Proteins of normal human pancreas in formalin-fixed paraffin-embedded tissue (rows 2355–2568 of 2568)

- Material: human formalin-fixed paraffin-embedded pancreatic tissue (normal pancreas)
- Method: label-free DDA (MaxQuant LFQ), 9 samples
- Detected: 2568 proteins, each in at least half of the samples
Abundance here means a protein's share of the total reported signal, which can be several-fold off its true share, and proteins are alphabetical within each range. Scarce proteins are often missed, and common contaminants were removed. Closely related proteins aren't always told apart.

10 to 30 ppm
- A1CF [Q9NQ94]
- AASDHPPT [Q9NRN7]
- ACSS2 [Q9NR19]
- AGT [Q53YY1]
- AIDA [Q96BJ3]
- ARHGEF1 [Q92888]
- ARPC5L [Q9BPX5]
- ASPN [Q9BXN1]
- ATPAF2 [Q8N5M1]
- BPGM [P07738]
- CA12 [O43570]
- CLUH [O75153]
- COG6 [Q9Y2V7]
- COMMD2 [Q86X83]
- COMMD8 [Q9NX08]
- CPVL [Q9H3G5]
- CSTF3 [Q12996]
- DHRS11 [Q6UWP2]
- DPY30 [Q9C005]
- DTNA [Q9Y4J8]
- EMC3 [Q9P0I2]
- ENY2 [Q9NPA8]
- EPN1 [Q9Y6I3]
- EPS8L2 [Q9H6S3]
- ESYT2 [A0FGR8]
- FOCAD [Q5VW36]
- GALK2 [Q01415]
- GALNT1 [Q10472]
- GCSH [P23434]
- GOLGA5 [Q8TBA6]
- HIKESHI [Q53FT3]
- KCMF1 [Q9P0J7]
- LAGE3 [Q14657]
- LCMT1 [Q9UIC8]
- LMF1 [Q96S06]
- LZIC [Q8WZA0]
- MFAP2 [P55001]
- MGAT2 [Q10469]
- MRPS31 [Q92665]
- MTMR12 [Q9C0I1]
- MTOR [P42345]
- NAA50 [Q9GZZ1]
- ND2 [X2C0Y9]
- ND4 [A6ZHA3]
- NUP35 [Q8NFH5]
- PCYT2 [Q99447]
- PELO [Q9BRX2]
- PGGT1B [P53609]
- PGM5 [Q15124]
- PHYHD1 [Q5SRE7]
- PLRG1 [O43660]
- PLTP [P55058]
- PLXNB2 [O15031]
- POSTN [Q15063]
- PYGL [P06737]
- QPRT [Q15274]
- RAB5A [P20339]
- RBKS [Q9H477]
- RETSAT [Q6NUM9]
- RNF213 [Q63HN8]
- RPE [Q96AT9]
- SELENOF [O60613]
- SELENOM [Q8WWX9]
- SERPINB9 [P50453]
- SERPINF2 [P08697]
- SHMT1 [P34896]
- SIDT2 [Q8NBJ9]
- SLC30A7 [Q8NEW0]
- SLC35B2 [Q8TB61]
- SMARCA5 [O60264]
- SPATS2L [Q9NUQ6]
- SRPK2 [P78362]
- STAT6 [P42226]
- STAU1 [O95793]
- TBC1D9B [Q66K14]
- TBCD [Q9BTW9]
- TJP2 [B7Z2R3]
- TMCO1 [Q9UM00]
- TXLNA [P40222]
- UBQLN2 [Q9UHD9]
- VASP [P50552]
- VKORC1L1 [Q8N0U8]
- VPS11 [Q9H270]
- VPS53 [Q5VIR6]
- XPO5 [Q9HAV4]

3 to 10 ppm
- ABRACL [Q9P1F3]
- ACSF2 [Q96CM8]
- ACY1 [Q03154]
- ADPGK [Q9BRR6]
- AGPS [O00116]
- AKAP8 [O43823]
- AKT1 [P31749]
- ALG11 [Q2TAA5]
- ANO6 [Q4KMQ2]
- ASPH [Q12797]
- B3KN06 – Coronin
- CASP7 [P55210]
- CD163 [Q86VB7]
- CDC42BPB [Q9Y5S2]
- CDC42EP1 [Q00587]
- CHMP1B [Q7LBR1]
- CHMP7 [Q8WUX9]
- CKAP5 [Q14008]
- CLEC3B [P05452]
- COG7 [P83436]
- COL12A1 [Q99715]
- CTSH [P09668]
- DDI2 [Q5TDH0]
- DNAJB6 [O75190]
- DTYMK [P23919]
- DYNLL1 [P63167]
- EIF2D [P41214]
- ELANE [P08246]
- EPPK1 [P58107]
- ERMP1 [Q7Z2K6]
- FLNC [Q14315]
- GGH [Q92820]
- GGT7 [Q9UJ14]
- GIMAP1 [Q8WWP7]
- GPD1 [P21695]
- H3BN98 – 40S ribosomal protein S15a
- H6PD [O95479]
- HEATR5B [Q9P2D3]
- HLA-C [P10321]
- HTATIP2 [Q9BUP3]
- INF2 [Q27J81]
- JAGN1 [Q8N5M9]
- KPNA1 [P52294]
- LACTB [P83111]
- LAMA4 [Q5D044]
- LAMC3 [Q9Y6N6]
- LAMTOR3 [Q9UHA4]
- LARP1B [Q659C4]
- LGALS3BP [Q08380]
- LMO7 [Q8WWI1]
- LSM7 [Q9UK45]
- MAP7 [Q14244]
- MAPK13 [O15264]
- MMAA [Q8IVH4]
- MRC2 [Q9UBG0]
- MRPL20 [Q9BYC9]
- MRPL39 [Q9NYK5]
- MRPL47 [Q9HD33]
- MRPS28 [Q9Y2Q9]
- MYBBP1A [Q9BQG0]
- MYEF2 [Q9P2K5]
- NCEH1 [Q6PIU2]
- NES [P48681]
- NFXL1 [Q6ZNB6]
- NHLRC3 [Q5JS37]
- NOLC1 [Q14978]
- NSUN2 [Q08J23]
- NSUN7 [Q8NE18]
- NT5C3A [Q9H0P0]
- NUDT2 [P50583]
- NUP54 [Q7Z3B4]
- OPTN [Q96CV9]
- PAM [P19021]
- PDLIM3 [Q53GG5]
- PEX19/DCAF8 [P40855]
- PKP3 [Q9Y446]
- PLVAP [Q9BX97]
- POLR2H [P52434]
- PPL [O60437]
- PPP2R1B [P30154]
- PRCP [P42785]
- PRKCD [Q05655]
- PSMG1 [O95456]
- PTMA [P06454]
- PUDP [Q08623]
- QPCTL [Q9NXS2]
- RAC2 [P15153]
- RRP12 [Q5JTH9]
- SCYL1 [Q96KG9]
- SDCBP [O00560]
- SELENOO [Q9BVL4]
- SERPINA4 [P29622]
- SF3B5 [Q9BWJ5]
- SH3KBP1 [Q96B97]
- SIGMAR1 [Q99720]
- SLC39A11 [Q8N1S5]
- SLC44A2 [Q8IWA5]
- SNRPF [P62306]
- SOAT1 [P35610]
- SPTB [P11277]
- SQSTM1 [Q13501]
- SYNE2 [Q8WXH0]
- TBCE [Q15813]
- TESC [Q96BS2]
- TGFB1I1 [O43294]
- TGOLN2 [O43493]
- THBS1 [P07996]
- TK2 [O00142]
- TLN2 [Q9Y4G6]
- TMEM256 [Q8N2U0]
- TPRKB [Q9Y3C4]
- TRA2A [Q13595]
- TRIM56 [Q9BRZ2]
- TSPO [P30536]
- VPS26C [O14972]
- WFS1 [O76024]
- WNK2 [Q9Y3S1]
- YARS2 [Q9Y2Z4]
- ZZEF1 [O43149]

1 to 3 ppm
- DPP4 [P27487]
- EPX [P11678]
- FBLN2 [P98095]
- LRRC1 [Q9BTT6]
- NQO1 [P15559]
- NUPR1 [O60356]
- PKP2 [Q99959]
- QSOX1 [O00391]
- SCG2 [P13521]

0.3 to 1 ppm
- FABP3 [P05413]